## Bacillus subtilis srfAB, Surfactin synthase subunit 2

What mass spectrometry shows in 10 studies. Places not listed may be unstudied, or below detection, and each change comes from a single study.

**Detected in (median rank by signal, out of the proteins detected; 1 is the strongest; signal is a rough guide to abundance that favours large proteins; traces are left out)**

  pellicle biofilm: no. 74 of 2500 (1 study)
  cultured cells: no. 150 of 1700 (6 studies, 1 to 760)
  spores and germinating cells: no. 500 of 1500 (1 study)

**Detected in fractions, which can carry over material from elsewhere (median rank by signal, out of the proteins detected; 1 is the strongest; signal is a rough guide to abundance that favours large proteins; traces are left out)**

  cultured cells, cytosol: no. 72 of 930 (2 studies, 25 to 120)
  cultured cells, culture medium: no. 33 of 120 (1 study)

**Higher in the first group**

  Bacillus subtilis cultures grown in LB medium at 37 °C | 60 min at 54 °C vs before heat shock, wild type | 2x (n=3)
  Bacillus subtilis 168 cells grown in LB | transition phase vs late exponential phase, wild type | 1.8x (n=4)

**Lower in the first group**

  cytosolic proteins of Bacillus subtilis 168 trp+ grown in Belitsky minimal medium | 1 mM diamide for 1 h vs untreated control | 4.5x (n=3)
  Bacillus subtilis PY79 wild-type cells | 3% ethanol (60 min) vs untreated | 1.6x (n=3)
  Bacillus subtilis PY79 cells with clean deletion of rsbRA-rsbS and all other stressosome components | 3% ethanol (60 min) vs untreated, in stressosome deletion strain | 1.6x (n=3)
  Bacillus subtilis PY79 cells with stop codons in rsbRA and rsbS and deletion of other stressosome components | 3% ethanol (60 min) vs untreated, in rsbRA/rsbS stop-codon strain | 1.6x (n=3)
  Bacillus subtilis cultures grown in LB medium at 37 °C | 30 min at 54 °C vs before heat shock, ymcA deletion | 1.9x (n=3)
  Bacillus subtilis 168 cells grown in LB | ymcA deletion vs (p)ppGpp0 parent, late exponential phase | 1.6x (n=4)
  pellicle biofilm of Bacillus subtilis NCIB 3610 | 20 h vs 8 h of biofilm growth | 4.9x (n=3)
  pellicle biofilm of Bacillus subtilis NCIB 3610 | 32 h vs 8 h of biofilm growth | 5.3x (n=3)